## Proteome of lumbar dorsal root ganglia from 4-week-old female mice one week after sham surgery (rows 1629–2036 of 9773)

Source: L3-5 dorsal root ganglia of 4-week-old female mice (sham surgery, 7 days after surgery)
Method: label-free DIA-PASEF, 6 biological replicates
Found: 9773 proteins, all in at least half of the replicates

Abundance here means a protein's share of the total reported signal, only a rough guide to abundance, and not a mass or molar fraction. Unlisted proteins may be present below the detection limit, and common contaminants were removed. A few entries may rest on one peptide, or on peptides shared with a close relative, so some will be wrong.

| rank | gene | accession | share (ppm) | found in |
| --- | --- | --- | --- | --- |
| 1629 | Slc1a4 | O35874 | 130 | 6/6 |
| 1630 | S100a11 | P50543 | 130 | 6/6 |
| 1631 | Spock2 | Q9ER58 | 120 | 6/6 |
| 1632 | Anxa11 | P97384 | 120 | 6/6 |
| 1633 | Niban2 | Q8R1F1 | 120 | 6/6 |
| 1634 | Itpr3 | P70227 | 120 | 6/6 |
| 1635 | Arpin | Q9D0A3 | 120 | 6/6 |
| 1636 | Pdcd5 | P56812 | 120 | 6/6 |
| 1637 | Srsf9 | Q9D0B0 | 120 | 6/6 |
| 1638 | Aacs | Q9D2R0 | 120 | 6/6 |
| 1639 | Gsta4 | P24472 | 120 | 6/6 |
| 1640 | Aco1 | P28271 | 120 | 6/6 |
| 1641 | Dhrs7b | Q99J47 | 120 | 6/6 |
| 1642 | Prrg3 | Q6PAQ9 | 120 | 6/6 |
| 1643 | Ccdc93 | Q7TQK5 | 120 | 6/6 |
| 1644 | Nup93 | Q8BJ71 | 120 | 6/6 |
| 1645 | Fbl | P35550 | 120 | 6/6 |
| 1646 | Abcd3 | P55096 | 120 | 6/6 |
| 1647 | Ube3c | Q80U95 | 120 | 6/6 |
| 1648 | Sult4a1 | P63046 | 120 | 6/6 |
| 1649 | Golim4 | Q8BXA1 | 120 | 6/6 |
| 1650 | Acox1 | Q9R0H0 | 120 | 6/6 |
| 1651 | Akr7a2 | Q8CG76 | 120 | 6/6 |
| 1652 | Safb/Safb2 | D3YXK2 | 120 | 6/6 |
| 1653 | Cab39l | Q9DB16 | 120 | 6/6 |
| 1654 | Srp14 | P16254 | 120 | 6/6 |
| 1655 | Nde1/Ndel1 | Q9CZA6 | 120 | 6/6 |
| 1656 | Postn | Q62009 | 120 | 6/6 |
| 1657 | Isg15 | Q64339 | 120 | 6/6 |
| 1658 | Ptbp3 | Q8BHD7 | 120 | 6/6 |
| 1659 | Ttl | P38585 | 120 | 6/6 |
| 1660 | Rnps1 | Q99M28 | 120 | 6/6 |
| 1661 | Fam162a | Q9D6U8 | 120 | 6/6 |
| 1662 | Ruvbl2 | Q9WTM5 | 120 | 6/6 |
| 1663 | Hibch | Q8QZS1 | 120 | 6/6 |
| 1664 | Snu13 | Q9D0T1 | 120 | 6/6 |
| 1665 | Ckap5 | A2AGT5 | 120 | 6/6 |
| 1666 | Bzw1 | Q9CQC6 | 120 | 6/6 |
| 1667 | Eif4b | Q8BGD9 | 120 | 6/6 |
| 1668 | Rad23b | P54728 | 120 | 6/6 |
| 1669 | Dnajc3 | Q91YW3 | 120 | 6/6 |
| 1670 | Abi1 | Q8CBW3 | 120 | 6/6 |
| 1671 | Tbl2 | Q9R099 | 120 | 6/6 |
| 1672 | Rab35 | Q6PHN9 | 120 | 6/6 |
| 1673 | Ncs1 | Q8BNY6 | 120 | 6/6 |
| 1674 | Nup214 | Q80U93 | 120 | 6/6 |
| 1675 | Eif5 | P59325 | 120 | 6/6 |
| 1676 | Ppid | Q9CR16 | 120 | 6/6 |
| 1677 | Ubap2l | Q80X50 | 120 | 6/6 |
| 1678 | Chchd6 | Q91VN4 | 120 | 6/6 |
| 1679 | Lonp1 | Q8CGK3 | 120 | 6/6 |
| 1680 | Mak16 | Q8BGS0 | 120 | 6/6 |
| 1681 | Dpysl4 | O35098 | 120 | 6/6 |
| 1682 | Tpr | F6ZDS4 | 120 | 6/6 |
| 1683 | RtcA | Q9D7H3 | 120 | 6/6 |
| 1684 | Atp6v0d1 | P51863 | 120 | 6/6 |
| 1685 | Spr | Q64105 | 120 | 6/6 |
| 1686 | Syp | Q62277 | 120 | 6/6 |
| 1687 | Dtna | Q9D2N4 | 120 | 6/6 |
| 1688 | Kng1 | O08677 | 120 | 6/6 |
| 1689 | Tjp1 | P39447 | 120 | 6/6 |
| 1690 | Acss2 | Q9QXG4 | 120 | 6/6 |
| 1691 | Acsf3 | Q3URE1 | 120 | 6/6 |
| 1692 | Lgals9 | O08573 | 120 | 6/6 |
| 1693 | Ssr3 | Q9DCF9 | 120 | 6/6 |
| 1694 | Fkbp15 | Q6P9Q6 | 120 | 6/6 |
| 1695 | Coro1c | Q9WUM4 | 120 | 6/6 |
| 1696 | Plin3 | Q9DBG5 | 120 | 6/6 |
| 1697 | Ehd3/Ehd4 | Q9QXY6 | 120 | 6/6 |
| 1698 | Dhcr24 | Q8VCH6 | 120 | 6/6 |
| 1699 | Tmod1 | P49813 | 120 | 6/6 |
| 1700 | Cpd | O89001 | 120 | 6/6 |
| 1701 | Ebp | P70245 | 120 | 6/6 |
| 1702 | Sel1l | Q9Z2G6 | 120 | 6/6 |
| 1703 | Fam216a | Q9DB54 | 120 | 6/6 |
| 1704 | Gng2 | P63213 | 120 | 6/6 |
| 1705 | Pdxk | Q8K183 | 120 | 6/6 |
| 1706 | Cd34 | Q64314 | 120 | 6/6 |
| 1707 | Add2 | Q9QYB8 | 120 | 6/6 |
| 1708 | Trappc6b | Q9D289 | 120 | 6/6 |
| 1709 | Acot13 | Q9CQR4 | 120 | 6/6 |
| 1710 | Fam3c | Q91VU0 | 120 | 6/6 |
| 1711 | Poldip2 | Q91VA6 | 120 | 6/6 |
| 1712 | Ryr2 | E9Q401 | 120 | 6/6 |
| 1713 | Puf60 | Q3UEB3 | 120 | 6/6 |
| 1714 | Surf4 | Q64310 | 120 | 6/6 |
| 1715 | Tst | P52196 | 120 | 6/6 |
| 1716 | Myh14 | Q6URW6 | 120 | 6/6 |
| 1717 | Ube2j1 | Q9JJZ4 | 120 | 6/6 |
| 1718 | Arhgef6 | Q8K4I3 | 120 | 6/6 |
| 1719 | Cars1 | Q9ER72 | 120 | 6/6 |
| 1720 | Cc2d2a | Q8CFW7 | 120 | 6/6 |
| 1721 | Plbd2 | Q3TCN2 | 120 | 6/6 |
| 1722 | Ociad1 | Q9CRD0 | 120 | 6/6 |
| 1723 | Chid1 | Q922Q9 | 120 | 6/6 |
| 1724 | Map1lc3b | Q9CQV6 | 120 | 6/6 |
| 1725 | Emc4 | Q9CZX9 | 120 | 6/6 |
| 1726 | Eipr1 | Q8K0G5 | 120 | 6/6 |
| 1727 | Abcf1 | Q6P542 | 120 | 6/6 |
| 1728 | Srsf5 | O35326 | 120 | 6/6 |
| 1729 | Mat2b | Q99LB6 | 120 | 6/6 |
| 1730 | Kif5c | P28738 | 120 | 6/6 |
| 1731 | Ap1g1 | P22892 | 120 | 6/6 |
| 1732 | Ppp2r2a | Q6P1F6 | 120 | 6/6 |
| 1733 | Slc4a1 | P04919 | 120 | 6/6 |
| 1734 | Cdh1 | P09803 | 120 | 6/6 |
| 1735 | Btf3l4 | Q9CQH7 | 120 | 6/6 |
| 1736 | Coro7 | Q9D2V7 | 120 | 6/6 |
| 1737 | Abhd16a | Q9Z1Q2 | 120 | 6/6 |
| 1738 | Itpa | Q9D892 | 120 | 6/6 |
| 1739 | Nnt | Q61941 | 120 | 6/6 |
| 1740 | Palm | Q9Z0P4 | 120 | 6/6 |
| 1741 | Rcn3 | Q8BH97 | 120 | 6/6 |
| 1742 | Tmem109 | Q3UBX0 | 120 | 6/6 |
| 1743 | Lsamp | Q8BLK3 | 120 | 6/6 |
| 1744 | Pls1/Pls3 | Q3V0K9 | 120 | 6/6 |
| 1745 | Ptpa | P58389 | 120 | 6/6 |
| 1746 | Twf1 | Q91YR1 | 120 | 6/6 |
| 1747 | Cd82 | P40237 | 120 | 6/6 |
| 1748 | Dpp7 | Q9ET22 | 120 | 6/6 |
| 1749 | Rcn1 | Q05186 | 120 | 6/6 |
| 1750 | Pld3 | O35405 | 120 | 6/6 |
| 1751 | Sgce | O70258 | 120 | 6/6 |
| 1752 | Prkar2a | P12367 | 120 | 6/6 |
| 1753 | Ldah | Q8BVA5 | 120 | 6/6 |
| 1754 | Plekha4 | Q8VC98 | 120 | 6/6 |
| 1755 | Snx2 | Q9CWK8 | 110 | 6/6 |
| 1756 | Eps15 | P42567 | 110 | 6/6 |
| 1757 | Lsm2 | O35900 | 110 | 6/6 |
| 1758 | Fdxr | Q61578 | 110 | 6/6 |
| 1759 | Gc | P21614 | 110 | 6/6 |
| 1760 | Etf1 | Q8BWY3 | 110 | 6/6 |
| 1761 | Tanc2 | A2A690 | 110 | 6/6 |
| 1762 | Pgrmc2 | Q80UU9 | 110 | 6/6 |
| 1763 | Acbd3 | Q8BMP6 | 110 | 6/6 |
| 1764 | Slc27a1 | Q60714 | 110 | 6/6 |
| 1765 | Clptm1 | Q8VBZ3 | 110 | 6/6 |
| 1766 | Hnrnpul1 | Q8VDM6 | 110 | 6/6 |
| 1767 | Lnpk | Q7TQ95 | 110 | 6/6 |
| 1768 | Metap1 | Q8BP48 | 110 | 6/6 |
| 1769 | Papln | Q9EPX2 | 110 | 6/6 |
| 1770 | Otud6b | Q8K2H2 | 110 | 6/6 |
| 1771 | Bcat1 | P24288 | 110 | 6/6 |
| 1772 | Clu | Q06890 | 110 | 6/6 |
| 1773 | Ccdc92 | Q8VDN4 | 110 | 6/6 |
| 1774 | Rnf14 | Q9JI90 | 110 | 6/6 |
| 1775 | Mme | Q61391 | 110 | 6/6 |
| 1776 | Smad2 | Q62432 | 110 | 6/6 |
| 1777 | Tial1 | P70318 | 110 | 6/6 |
| 1778 | Cyrib | Q921M7 | 110 | 6/6 |
| 1779 | Ctbp1/Ctbp2 | O88712 | 110 | 6/6 |
| 1780 | Gmpr/Gmpr2 | Q9DCZ1 | 110 | 6/6 |
| 1781 | Gapdhs | Q64467 | 110 | 3/6 |
| 1782 | Cnot1 | Q6ZQ08 | 110 | 6/6 |
| 1783 | Tomm22 | Q9CPQ3 | 110 | 6/6 |
| 1784 | Cul2 | Q9D4H8 | 110 | 6/6 |
| 1785 | Ttc1 | Q91Z38 | 110 | 6/6 |
| 1786 | Hdgfl2 | Q3UMU9 | 110 | 6/6 |
| 1787 | Acad9 | Q8JZN5 | 110 | 6/6 |
| 1788 | Ssbp1 | Q9CYR0 | 110 | 6/6 |
| 1789 | Fam98b | Q80VD1 | 110 | 6/6 |
| 1790 | Extl2 | Q9ES89 | 110 | 6/6 |
| 1791 | Mri1 | Q9CQT1 | 110 | 6/6 |
| 1792 | Sun2 | Q8BJS4 | 110 | 6/6 |
| 1793 | Ubxn1 | Q922Y1 | 110 | 6/6 |
| 1794 | Prnp | P04925 | 110 | 6/6 |
| 1795 | Zdhhc17 | Q80TN5 | 110 | 6/6 |
| 1796 | Pdcd10 | Q8VE70 | 110 | 6/6 |
| 1797 | Mtnd1 | P03888 | 110 | 6/6 |
| 1798 | Itga2 | Q62469 | 110 | 6/6 |
| 1799 | Arrb1 | Q8BWG8 | 110 | 6/6 |
| 1800 | Drg1 | P32233 | 110 | 6/6 |
| 1801 | Prkg1 | P0C605 | 110 | 6/6 |
| 1802 | Copg2 | Q9QXK3 | 110 | 6/6 |
| 1803 | Emd | O08579 | 110 | 6/6 |
| 1804 | Cluh | Q5SW19 | 110 | 6/6 |
| 1805 | Agps | Q8C0I1 | 110 | 6/6 |
| 1806 | Ttyh1 | Q9D3A9 | 110 | 6/6 |
| 1807 | Tmsb10 | Q6ZWY8 | 110 | 6/6 |
| 1808 | Tlcd3b | Q7TNV1 | 110 | 6/6 |
| 1809 | Apoh | Q01339 | 110 | 6/6 |
| 1810 | Ahctf1 | Q8CJF7 | 110 | 6/6 |
| 1811 | Lims1 | Q99JW4 | 110 | 6/6 |
| 1812 | Mtx2 | O88441 | 110 | 6/6 |
| 1813 | Gne | Q91WG8 | 110 | 6/6 |
| 1814 | Gabarap/Gabarapl1/Gabarapl2 | Q9DCD6 | 110 | 6/6 |
| 1815 | Sec61a2 | Q9JLR1 | 110 | 6/6 |
| 1816 | Tpd52 | Q62393 | 110 | 6/6 |
| 1817 | Gstk1 | Q9DCM2 | 110 | 6/6 |
| 1818 | Tomm40 | Q9QYA2 | 110 | 6/6 |
| 1819 | Rbx1 | P62878 | 110 | 6/6 |
| 1820 | Arhgap1 | Q5FWK3 | 110 | 6/6 |
| 1821 | Ech1 | O35459 | 110 | 6/6 |
| 1822 | Qki | Q9QYS9 | 110 | 6/6 |
| 1823 | Spcs1 | Q9D958 | 110 | 6/6 |
| 1824 | Mapk8ip1 | Q9WVI9 | 110 | 6/6 |
| 1825 | Cul3 | Q9JLV5 | 110 | 6/6 |
| 1826 | Psph | Q99LS3 | 110 | 6/6 |
| 1827 | Srp68 | Q8BMA6 | 110 | 6/6 |
| 1828 | Acin1 | Q9JIX8 | 110 | 6/6 |
| 1829 | Dffa | O54786 | 110 | 6/6 |
| 1830 | Ptrh2 | Q8R2Y8 | 110 | 6/6 |
| 1831 | Atp5mpl | Atp5mpl | 110 | 5/6 |
| 1832 | S100a9 | P31725 | 110 | 6/6 |
| 1833 | Mcam | Q8R2Y2 | 110 | 6/6 |
| 1834 | Akt1/Akt2/Akt3 | P31750 | 110 | 6/6 |
| 1835 | Prep | Q9QUR6 | 110 | 6/6 |
| 1836 | Ssr1 | Q9CY50 | 110 | 6/6 |
| 1837 | Soga3 | Soga3 | 110 | 6/6 |
| 1838 | Afg3l1/Afg3l2 | Q920A7 | 110 | 6/6 |
| 1839 | Aldh4a1 | Q8CHT0 | 110 | 6/6 |
| 1840 | Stx1b | P61264 | 110 | 6/6 |
| 1841 | Prune2 | Q52KR3 | 110 | 6/6 |
| 1842 | Sigmar1 | O55242 | 110 | 6/6 |
| 1843 | Ndufs5 | Q99LY9 | 110 | 6/6 |
| 1844 | Pdk3 | Q922H2 | 110 | 6/6 |
| 1845 | Rida | P52760 | 110 | 6/6 |
| 1846 | Asph | Q8BSY0 | 110 | 6/6 |
| 1847 | Diablo | Q9JIQ3 | 110 | 6/6 |
| 1848 | Tm9sf4 | Q8BH24 | 110 | 6/6 |
| 1849 | Luc7l/Luc7l2 | Q9CYI4 | 110 | 6/6 |
| 1850 | Pnp | P23492 | 110 | 6/6 |
| 1851 | Rab8b | P61028 | 110 | 6/6 |
| 1852 | Tmem33 | Q9CR67 | 110 | 6/6 |
| 1853 | Dhrs4 | Q99LB2 | 110 | 6/6 |
| 1854 | Snrpd1 | P62315 | 110 | 6/6 |
| 1855 | Srrt | Q99MR6 | 110 | 6/6 |
| 1856 | Smarcc2 | Q6PDG5 | 110 | 6/6 |
| 1857 | Rbm39 | Q8VH51 | 110 | 6/6 |
| 1858 | Lipa | Q9Z0M5 | 110 | 6/6 |
| 1859 | Acp3 | Q8CE08 | 110 | 6/6 |
| 1860 | Myo1e/Myo1f | E9Q634 | 110 | 6/6 |
| 1861 | Ube2m | P61082 | 110 | 6/6 |
| 1862 | Plpbp | Q9Z2Y8 | 110 | 6/6 |
| 1863 | Blvra | Q9CY64 | 110 | 6/6 |
| 1864 | Matn2 | O08746 | 110 | 6/6 |
| 1865 | Mccc1 | Q99MR8 | 110 | 6/6 |
| 1866 | Mydgf | Q9CPT4 | 110 | 6/6 |
| 1867 | Arf6 | P62331 | 110 | 6/6 |
| 1868 | Col6a5 | A6H584 | 110 | 6/6 |
| 1869 | Nans | Q99J77 | 110 | 6/6 |
| 1870 | Cybc1 | Q3TYS2 | 110 | 6/6 |
| 1871 | Ube2h | P62257 | 110 | 6/6 |
| 1872 | Gk | Q64516 | 110 | 6/6 |
| 1873 | Golga2 | Q921M4 | 110 | 6/6 |
| 1874 | Crip1 | P63254 | 110 | 6/6 |
| 1875 | Stam/Stam2 | P70297 | 110 | 6/6 |
| 1876 | Reep1 | Q8BGH4 | 110 | 6/6 |
| 1877 | Usp15/Usp4 | Q8R5H1 | 110 | 6/6 |
| 1878 | Pgp | Q8CHP8 | 110 | 6/6 |
| 1879 | Eftud2 | O08810 | 110 | 6/6 |
| 1880 | Wfs1 | P56695 | 110 | 6/6 |
| 1881 | Fundc2 | Q9D6K8 | 110 | 6/6 |
| 1882 | Tpd52l2 | Q9CYZ2 | 110 | 6/6 |
| 1883 | Nop58 | Q6DFW4 | 110 | 6/6 |
| 1884 | Psmd8 | Q9CX56 | 110 | 6/6 |
| 1885 | Fads2 | Q9Z0R9 | 110 | 6/6 |
| 1886 | Zmym4 | A2A791 | 110 | 6/6 |
| 1887 | Farp1 | F8VPU2 | 110 | 6/6 |
| 1888 | Limch1 | Q3UH68 | 110 | 6/6 |
| 1889 | Emb | P21995 | 100 | 6/6 |
| 1890 | Asap1 | Q9QWY8 | 100 | 6/6 |
| 1891 | Oxr1 | Q4KMM3 | 100 | 6/6 |
| 1892 | Rras | P10833 | 100 | 6/6 |
| 1893 | Hspb8 | Q9JK92 | 100 | 6/6 |
| 1894 | Hook3 | Q8BUK6 | 100 | 6/6 |
| 1895 | Mpp2 | Q9WV34 | 100 | 6/6 |
| 1896 | Tango2 | P54797 | 100 | 6/6 |
| 1897 | S100a1 | P56565 | 100 | 6/6 |
| 1898 | Abcf2 | Q99LE6 | 100 | 6/6 |
| 1899 | Map4k4/Mink1/Tnik | P97820 | 100 | 6/6 |
| 1900 | Cpne2 | P59108 | 100 | 6/6 |
| 1901 | Nes | Q6P5H2 | 100 | 6/6 |
| 1902 | Vps4b | P46467 | 100 | 6/6 |
| 1903 | Igsf8 | Q8R366 | 100 | 6/6 |
| 1904 | Lclat1 | Q3UN02 | 100 | 6/6 |
| 1905 | Ankrd17 | Q99NH0 | 100 | 6/6 |
| 1906 | Nedd4l | Q8CFI0 | 100 | 6/6 |
| 1907 | Stim1 | P70302 | 100 | 6/6 |
| 1908 | Nt5e | Q61503 | 100 | 6/6 |
| 1909 | Plaa | P27612 | 100 | 6/6 |
| 1910 | Ube2i | P63280 | 100 | 6/6 |
| 1911 | Agfg1 | Q8K2K6 | 100 | 6/6 |
| 1912 | Tmem30a | Q8VEK0 | 100 | 6/6 |
| 1913 | Rragc/Rragd | Q99K70 | 100 | 6/6 |
| 1914 | Bzw2 | Bzw2 | 100 | 6/6 |
| 1915 | Lgals8 | Q9JL15 | 100 | 6/6 |
| 1916 | Ppa2 | Q91VM9 | 100 | 6/6 |
| 1917 | Tia1/Tial1 | P52912 | 100 | 6/6 |
| 1918 | Eif4g3 | Q80XI3 | 100 | 6/6 |
| 1919 | Acsl1 | P41216 | 100 | 6/6 |
| 1920 | Vps26b | Q8C0E2 | 100 | 6/6 |
| 1921 | Sgta | Q8BJU0 | 100 | 6/6 |
| 1922 | Plxnb1 | Q8CJH3 | 100 | 6/6 |
| 1923 | Optn | Q8K3K8 | 100 | 6/6 |
| 1924 | Mapk10/Mapk8/Mapk9 | Q61831 | 100 | 6/6 |
| 1925 | Arl3 | Q9WUL7 | 100 | 6/6 |
| 1926 | Cops8 | Q8VBV7 | 100 | 6/6 |
| 1927 | Abcb1a/Abcb1b | P21447 | 100 | 6/6 |
| 1928 | Gnpda2 | Q9CRC9 | 100 | 6/6 |
| 1929 | Phyhipl | Q8BGT8 | 100 | 6/6 |
| 1930 | Gbe1 | Q9D6Y9 | 100 | 6/6 |
| 1931 | Mtnd5 | P03921 | 100 | 6/6 |
| 1932 | Elmo2 | Q8BHL5 | 100 | 6/6 |
| 1933 | Smarce1 | O54941 | 100 | 6/6 |
| 1934 | Atp6v1d | P57746 | 100 | 6/6 |
| 1935 | Aldh3a1/Aldh3a2 | P47739 | 100 | 6/6 |
| 1936 | Rimkla | Q6PFX8 | 100 | 6/6 |
| 1937 | Cops6 | O88545 | 100 | 6/6 |
| 1938 | Arfgef2 | A2A5R2 | 100 | 6/6 |
| 1939 | Itgav | P43406 | 100 | 6/6 |
| 1940 | Prkaa1 | Q5EG47 | 100 | 6/6 |
| 1941 | Huwe1 | Q7TMY8 | 100 | 6/6 |
| 1942 | Tbcd | Q8BYA0 | 100 | 6/6 |
| 1943 | Cntn1 | P12960 | 100 | 6/6 |
| 1944 | Mbnl1/Mbnl2 | Q9JKP5 | 100 | 6/6 |
| 1945 | Trio | Q0KL02 | 100 | 6/6 |
| 1946 | Lypla2 | Q9WTL7 | 100 | 6/6 |
| 1947 | Larp1 | Q6ZQ58 | 100 | 6/6 |
| 1948 | Galc | P54818 | 100 | 6/6 |
| 1949 | Nrbp2 | Q91V36 | 100 | 6/6 |
| 1950 | Ap3s1 | Q9DCR2 | 100 | 6/6 |
| 1951 | Gpaa1 | Q9WTK3 | 100 | 6/6 |
| 1952 | Thada | A8C756 | 100 | 6/6 |
| 1953 | Stk24 | Q99KH8 | 100 | 6/6 |
| 1954 | Cntf | P51642 | 100 | 6/6 |
| 1955 | Ncoa5 | Q91W39 | 100 | 6/6 |
| 1956 | Gna13 | P27601 | 100 | 6/6 |
| 1957 | Man2a2 | Q8BRK9 | 100 | 6/6 |
| 1958 | Mrps9 | Q9D7N3 | 100 | 6/6 |
| 1959 | Nop56 | Q9D6Z1 | 100 | 6/6 |
| 1960 | Snap47 | Q8R570 | 100 | 6/6 |
| 1961 | Timm13 | P62075 | 100 | 6/6 |
| 1962 | Elovl5 | Q8BHI7 | 100 | 6/6 |
| 1963 | Naa25 | Q8BWZ3 | 100 | 6/6 |
| 1964 | Pex14 | Q9R0A0 | 100 | 6/6 |
| 1965 | Apoa4 | P06728 | 100 | 6/6 |
| 1966 | Usp7 | Q6A4J8 | 100 | 6/6 |
| 1967 | Vps4a/Vps4b | Q8VEJ9 | 100 | 6/6 |
| 1968 | Svil | Q8K4L3 | 100 | 6/6 |
| 1969 | Nek7 | Q9ES74 | 100 | 6/6 |
| 1970 | Ghdc | Q99J23 | 100 | 6/6 |
| 1971 | Eif4g2 | Q62448 | 100 | 6/6 |
| 1972 | Fnbp1 | Q80TY0 | 100 | 6/6 |
| 1973 | Anapc2 | Q8BZQ7 | 100 | 6/6 |
| 1974 | Bclaf1 | Q8K019 | 100 | 6/6 |
| 1975 | Gatd1 | Q8BFQ8 | 100 | 6/6 |
| 1976 | Gripap1 | Q8VD04 | 100 | 6/6 |
| 1977 | Tmem165 | P52875 | 100 | 6/6 |
| 1978 | Nucks1 | Q80XU3 | 99 | 6/6 |
| 1979 | Anp32e | P97822 | 99 | 6/6 |
| 1980 | Edf1 | Q9JMG1 | 99 | 6/6 |
| 1981 | Pgam2 | O70250 | 99 | 6/6 |
| 1982 | H1-4 | P43274 | 99 | 6/6 |
| 1983 | Ipo7 | Q9EPL8 | 99 | 6/6 |
| 1984 | Ube3a | O08759 | 99 | 6/6 |
| 1985 | Bpnt2 | Q80V26 | 99 | 6/6 |
| 1986 | Gosr2 | O35166 | 99 | 6/6 |
| 1987 | Adprh | P54923 | 99 | 6/6 |
| 1988 | Fntb | Q8K2I1 | 99 | 6/6 |
| 1989 | Ube2z | Q3UE37 | 99 | 6/6 |
| 1990 | Naa10/Naa11 | Q9QY36 | 99 | 6/6 |
| 1991 | Smg5 | Q6ZPY2 | 99 | 6/6 |
| 1992 | Bax | Q07813 | 99 | 6/6 |
| 1993 | Fnta | Q61239 | 99 | 6/6 |
| 1994 | Psmd5 | Q8BJY1 | 98 | 6/6 |
| 1995 | Efhd2 | Q9D8Y0 | 98 | 6/6 |
| 1996 | Afg3l2 | Q8JZQ2 | 98 | 6/6 |
| 1997 | Sdf2 | Q9DCT5 | 98 | 6/6 |
| 1998 | Rheb | Q921J2 | 98 | 6/6 |
| 1999 | Fmnl2 | A2APV2 | 98 | 6/6 |
| 2000 | Ctsa | P16675 | 98 | 6/6 |
| 2001 | Pcbp4 | P57724 | 98 | 6/6 |
| 2002 | Prmt1 | Q9JIF0 | 98 | 6/6 |
| 2003 | Ndrg4 | Q8BTG7 | 98 | 6/6 |
| 2004 | Aspn | Q99MQ4 | 98 | 6/6 |
| 2005 | Nipsnap3b | Q9CQE1 | 98 | 6/6 |
| 2006 | Mgll | O35678 | 98 | 6/6 |
| 2007 | Snx18 | Q91ZR2 | 97 | 6/6 |
| 2008 | Rcn2 | Q8BP92 | 97 | 6/6 |
| 2009 | Kctd8 | Q50H33 | 97 | 6/6 |
| 2010 | Mob4 | Q6PEB6 | 97 | 6/6 |
| 2011 | Suclg2 | Q9Z2I8 | 97 | 6/6 |
| 2012 | Gmps | Q3THK7 | 97 | 6/6 |
| 2013 | Aip | O08915 | 97 | 6/6 |
| 2014 | Purg | Q8R4E6 | 97 | 6/6 |
| 2015 | App | P12023 | 97 | 6/6 |
| 2016 | Atp5mk | Q78IK2 | 97 | 6/6 |
| 2017 | Zfp11 | P10751 | 97 | 4/6 |
| 2018 | Igdcc4 | Q9EQS9 | 97 | 5/6 |
| 2019 | Rbm19 | Q8R3C6 | 97 | 6/6 |
| 2020 | F13a1 | Q8BH61 | 97 | 6/6 |
| 2021 | Epm2aip1 | Q8VEH5 | 97 | 6/6 |
| 2022 | Hhatl | Q9D1G3 | 97 | 6/6 |
| 2023 | Ubfd1 | Q78JW9 | 96 | 6/6 |
| 2024 | Prune1 | Q8BIW1 | 96 | 6/6 |
| 2025 | Scd1/Scd2 | P13516 | 96 | 6/6 |
| 2026 | Stat1 | P42225 | 96 | 6/6 |
| 2027 | Pycr2 | Q922Q4 | 96 | 6/6 |
| 2028 | Rraga | Q80X95 | 96 | 6/6 |
| 2029 | Pnpt1 | Q8K1R3 | 96 | 6/6 |
| 2030 | Fgf13 | P70377 | 96 | 6/6 |
| 2031 | Golph3 | Q9CRA5 | 96 | 6/6 |
| 2032 | Fkbp1b | Q9Z2I2 | 96 | 6/6 |
| 2033 | Rbm8a | Q9CWZ3 | 96 | 6/6 |
| 2034 | Tmed3 | Q78IS1 | 96 | 6/6 |
| 2035 | Gabbr1 | Q9WV18 | 96 | 6/6 |
| 2036 | Tnpo1 | Q8BFY9 | 96 | 6/6 |